Metabolites identified in mouse bone marrow-derived macrophages cultured with 13C6-glucose

Macrophages were grown from mouse bone marrow and cultured with glucose in which every carbon is the heavy isotope carbon-13, so that glucose-derived carbon can be traced into downstream metabolites. The study concerns hexokinase, the enzyme that phosphorylates glucose in the first step of glycolysis. The experimental conditions are not distinguished here, so this list pools all samples.

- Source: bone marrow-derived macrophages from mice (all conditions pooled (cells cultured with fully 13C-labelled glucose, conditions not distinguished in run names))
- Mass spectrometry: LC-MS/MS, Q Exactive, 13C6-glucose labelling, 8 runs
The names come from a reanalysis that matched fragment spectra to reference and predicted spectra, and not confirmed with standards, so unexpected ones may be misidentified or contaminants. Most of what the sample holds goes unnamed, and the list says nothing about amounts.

compound	runs identified in
Glutamic acid	8/8
Glycerophosphocholine	8/8
Phosphocreatine	8/8
S-Adenosylmethionine	8/8
Spermidine	8/8
Citrulline	6/8
Aspartic acid	3/8
Proline	3/8
Taurine	3/8

Citrulline, the by-product of nitric oxide synthesis from arginine, and the polyamine spermidine both reflect arginine metabolism, which is central to macrophage activation. S-adenosylmethionine, the main cellular methyl donor, and phosphocreatine, an energy buffer, also appear. Because carbon-13 labelling shifts the masses of glucose-derived compounds, library matching favours unlabelled or partly labelled molecules, so glycolytic and TCA-cycle intermediates may be under-represented.